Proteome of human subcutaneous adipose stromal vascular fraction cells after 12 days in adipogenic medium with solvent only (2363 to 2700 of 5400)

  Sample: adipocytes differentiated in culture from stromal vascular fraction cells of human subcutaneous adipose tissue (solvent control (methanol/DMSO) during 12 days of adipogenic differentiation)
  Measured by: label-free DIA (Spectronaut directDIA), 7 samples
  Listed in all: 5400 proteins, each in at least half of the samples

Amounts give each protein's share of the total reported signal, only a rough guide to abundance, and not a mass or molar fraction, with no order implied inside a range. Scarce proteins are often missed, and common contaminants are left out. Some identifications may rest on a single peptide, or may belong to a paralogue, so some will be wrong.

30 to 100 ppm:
  AAMDC [Q9H7C9]
  ABCD3 [P28288]
  ABRAXAS2 [Q15018]
  ACADSB [P45954]
  ACOX2 [Q99424]
  ACOX3 [O15254]
  ACSL4 [O60488]
  ACSS1 [Q9NUB1]
  ADISSP [Q9GZN8]
  AFAP1 [Q8N556]
  AGK [Q53H12]
  AGO2 [Q9UKV8]
  AGPAT1 [Q99943]
  AGTRAP [Q6RW13]
  AK6 [Q9Y3D8]
  ALG3 [Q92685]
  AP3B2 [Q13367]
  ARAP1 [Q96P48]
  ARHGEF7 [Q14155]
  ARL2 [P36404]
  ARMC1 [Q9NVT9]
  ATAD1 [Q8NBU5]
  ATP6V1F [Q16864]
  BACC1 [Q8IXM2]
  BCAT2 [O15382]
  BCL2L13 [Q9BXK5]
  BIN1 [O00499]
  BNIP3L [O60238]
  CALHM5 [Q8N5C1]
  CAVIN2 [O95810]
  CCDC124 [Q96CT7]
  CCDC50 [Q8IVM0]
  CCDC9 [Q9Y3X0]
  CD14 [P08571]
  CD151 [P48509]
  CD163 [Q86VB7]
  CD276 [Q5ZPR3]
  CD2AP [Q9Y5K6]
  CDC5L [Q99459]
  CDK5RAP3 [Q96JB5]
  CELF2 [O95319]
  CERT1 [Q9Y5P4]
  CFAP20 [Q9Y6A4]
  CIRBP [Q14011]
  CLCC1 [Q96S66]
  CLMP [Q9H6B4]
  CLPP [Q16740]
  CLPX [O76031]
  COG7 [P83436]
  COMP [P49747]
  COPS5 [Q92905]
  COX20 [Q5RI15]
  COX6B1 [P14854]
  COX7A1 [P24310]
  CPSF7 [Q8N684]
  CPT1B [Q92523]
  CPT2 [P23786]
  CPVL [Q9H3G5]
  CSTF2T [Q9H0L4]
  CTBP2 [P56545]
  CTH [P32929]
  CTSG [P08311]
  DAPK3 [O43293]
  DCN [P07585]
  DCPS [Q96C86]
  DDR2 [Q16832]
  DDX23 [Q9BUQ8]
  DERA [Q9Y315]
  DHCR7 [Q9UBM7]
  DLG1 [Q12959]
  DNAJC7 [Q99615]
  DOCK11 [Q5JSL3]
  DPAGT1 [Q9H3H5]
  DPYSL4 [O14531]
  DUSP3 [P51452]
  EBP [Q15125]
  ECH1 [Q13011]
  ECHDC1 [Q9NTX5]
  EFHD1 [Q9BUP0]
  EML2 [O95834]
  ENDOD1 [O94919]
  ENPP1 [P22413]
  ENSA [O43768]
  ENTPD1 [P49961]
  ENY2 [Q9NPA8]
  EPS8L2 [Q9H6S3]
  ERI3 [O43414]
  ERLIN1 [O75477]
  ESRP2 [Q9H6T0]
  ETFDH [Q16134]
  F8 [P00451]
  FAM120C [Q9NX05]
  FAM234A [Q9H0X4]
  FAM8A1 [Q9UBU6]
  FARP1 [Q9Y4F1]
  FDFT1 [P37268]
  FDXR [P22570]
  FEN1 [P39748]
  FIS1 [Q9Y3D6]
  FKBP7 [Q9Y680]
  FMNL3 [Q8IVF7]
  FTO [Q9C0B1]
  GALM [Q96C23]
  GALNS [P34059]
  GAR1 [Q9NY12]
  GASK1B [Q6UWH4]
  GBP2 [P32456]
  GCDH [Q92947]
  GGH [Q92820]
  GMDS [O60547]
  GNL1 [P36915]
  GNPNAT1 [Q96EK6]
  GOLGA7 [Q7Z5G4]
  GOLM2 [Q6P4E1]
  GOPC [Q9HD26]
  GORASP1 [Q9BQQ3]
  GRPEL1 [Q9HAV7]
  GRSF1 [Q12849]
  GTPBP1 [O00178]
  GULP1 [Q9UBP9]
  GYS1 [P13807]
  H1-1 [Q02539]
  HDAC2 [Q92769]
  HECTD1 [Q9ULT8]
  HIGD1A [Q9Y241]
  HMGB3 [O15347]
  HMGN1 [P05114]
  HMGN2 [P05204]
  HYCC1 [Q9BYI3]
  IGFBP3 [P17936]
  IGFBP5 [P24593]
  IPO4 [Q8TEX9]
  ITGA4 [P13612]
  ITGA7 [Q13683]
  JAGN1 [Q8N5M9]
  KATNA1 [O75449]
  KDM5C [P41229]
  KIF2A [O00139]
  KRAS [P01116]
  LACTB [P83111]
  LAMA4 [Q16363]
  LARP7 [Q4G0J3]
  LHPP [Q9H008]
  LIMCH1 [Q9UPQ0]
  LIMD2 [Q9BT23]
  LMF2 [Q9BU23]
  LSG1 [Q9H089]
  LUM [P51884]
  LUZP1 [Q86V48]
  MAGOHB [Q96A72]
  MAN2A1 [Q16706]
  MANBA [O00462]
  MAP3K20 [Q9NYL2]
  MAPK10 [P53779]
  MBOAT7 [Q96N66]
  ME1 [P48163]
  ME2 [P23368]
  METAP1 [P53582]
  MFSD1 [Q9H3U5]
  MICOS10 [Q5TGZ0]
  MIEN1 [Q9BRT3]
  MINDY3 [Q9H8M7]
  MINPP1 [Q9UNW1]
  MMS19 [Q96T76]
  MMUT [P22033]
  MPP1 [Q00013]
  MPZL1 [O95297]
  MRPL24 [Q96A35]
  MRPS18A [Q9NVS2]
  MRPS2 [Q9Y399]
  MT-ATP6 [P00846]
  MTA1 [Q13330]
  MTA2 [O94776]
  MVB12A [Q96EY5]
  MYO1F [O00160]
  NAA10 [P41227]
  NCBP1 [Q09161]
  NCBP2 [P52298]
  NDRG3 [Q9UGV2]
  NECAP1 [Q8NC96]
  NELFE [P18615]
  NID1 [P14543]
  NIPSNAP3A [Q9UFN0]
  NMI [Q13287]
  NOTCH2 [Q04721]
  NPL [Q9BXD5]
  NPM3 [O75607]
  NUBP2 [Q9Y5Y2]
  NUDCD2 [Q8WVJ2]
  NUDT3 [O95989]
  NUDT4 [Q9NZJ9]
  NUP133 [Q8WUM0]
  NUP205 [Q92621]
  NUP54 [Q7Z3B4]
  NUP98 [P52948]
  OPA3 [Q9H6K4]
  OTULIN [Q96BN8]
  PATL1 [Q86TB9]
  PAXX [Q9BUH6]
  PCCA [P05165]
  PCCB [P05166]
  PDE12 [Q6L8Q7]
  PDHX [O00330]
  PDPR [Q8NCN5]
  PDXP [Q96GD0]
  PECR [Q9BY49]
  PELP1 [Q8IZL8]
  PHF5A [Q7RTV0]
  PHLDB2 [Q86SQ0]
  PIK3C3 [Q8NEB9]
  PITHD1 [Q9GZP4]
  PKD2 [Q13563]
  PKHD1L1 [Q86WI1]
  PKN2 [Q16513]
  PLPBP [O94903]
  PMPCA [Q10713]
  PNPLA6 [Q8IY17]
  POLR1C [O15160]
  POLR3G [O15318]
  PPA2 [Q9H2U2]
  PPIH [O43447]
  PPL [O60437]
  PPP1R12C [Q9BZL4]
  PPP2R5C [Q13362]
  PPP4R1 [Q8TF05]
  PPP5C [P53041]
  PPT1 [P50897]
  PQBP1 [O60828]
  PRKCA [P17252]
  PSME3 [P61289]
  PTPN12 [Q05209]
  PTPRZ1 [P23471]
  QPCTL [Q9NXS2]
  QPRT [Q15274]
  RAB12 [Q6IQ22]
  RAB3GAP1 [Q15042]
  RAB4A [P20338]
  RAB4B [P61018]
  RAB8A [P61006]
  RAB8B [Q92930]
  RAC2 [P15153]
  RANBP3 [Q9H6Z4]
  RBMS3 [Q6XE24]
  RBPMS [Q93062]
  RDH14 [Q9HBH5]
  RETREG3 [Q86VR2]
  RHOT1 [Q8IXI2]
  RIMOC1 [A6NDU8]
  RNF220 [Q5VTB9]
  RPA1 [P27694]
  RPP38 [P78345]
  S100A8 [P05109]
  S100A9 [P06702]
  SCAMP1 [O15126]
  SEC24B [O95487]
  SERPINB2 [P05120]
  SERPINF1 [P36955]
  SF3A1 [Q15459]
  SF3A2 [Q15428]
  SF3B6 [Q9Y3B4]
  SGCE [O43556]
  SH2D4A [Q9H788]
  SH3KBP1 [Q96B97]
  SIRPA [P78324]
  SLAIN2 [Q9P270]
  SLC2A1 [P11166]
  SLC2A3 [P11169]
  SLC30A9 [Q6PML9]
  SLC33A1 [O00400]
  SLC49A4 [Q96SL1]
  SLC9A1 [P19634]
  SLIRP [Q9GZT3]
  SLK [Q9H2G2]
  SMAD4 [Q13485]
  SMAP [O00193]
  SMC3 [Q9UQE7]
  SMCHD1 [A6NHR9]
  SNAP29 [O95721]
  SNAPIN [O95295]
  SNX29 [Q8TEQ0]
  SPNS1 [Q9H2V7]
  SPR [P35270]
  SPRYD4 [Q8WW59]
  SRC [P12931]
  STAM [Q92783]
  STIM1 [Q13586]
  STRIP1 [Q5VSL9]
  STUB1 [Q9UNE7]
  SYNJ2BP [P57105]
  TACC1 [O75410]
  TBC1D17 [Q9HA65]
  TBC1D5 [Q92609]
  TBC1D9B [Q66K14]
  TBCC [Q15814]
  TCERG1 [O14776]
  TCIRG1 [Q13488]
  TCOF1 [Q13428]
  TERT [O14746]
  THOP1 [P52888]
  TIMM44 [O43615]
  TIMM9 [Q9Y5J7]
  TMEM165 [Q9HC07]
  TMEM230 [Q96A57]
  TMEM41B [Q5BJD5]
  TMEM87A [Q8NBN3]
  TMEM97 [Q5BJF2]
  TOMM34 [Q15785]
  TOP2B [Q02880]
  TOR1AIP2 [Q8NFQ8]
  TPBG [Q13641]
  TPD52L1 [Q16890]
  TPMT [P51580]
  TRAPPC1 [Q9Y5R8]
  TRIP10 [Q15642]
  TRIP11 [Q15643]
  TRMT10C [Q7L0Y3]
  TRMT112 [Q9UI30]
  UBA7 [P41226]
  UBE2L6 [O14933]
  UBXN4 [Q92575]
  UCP1 [P25874]
  UNC119B [A6NIH7]
  USP15 [Q9Y4E8]
  USP39 [Q53GS9]
  VPS16 [Q9H269]
  VPS25 [Q9BRG1]
  VPS52 [Q8N1B4]
  VWA5A [O00534]
  WASHC2A [Q641Q2]
  WASHC4 [Q2M389]
  WBP11 [Q9Y2W2]
  WDR44 [Q5JSH3]
  WIPI1 [Q5MNZ9]
  WNK1 [Q9H4A3]
  XPO7 [Q9UIA9]
  YIF1B [Q5BJH7]
  ZPR1 [O75312]
  ZW10 [O43264]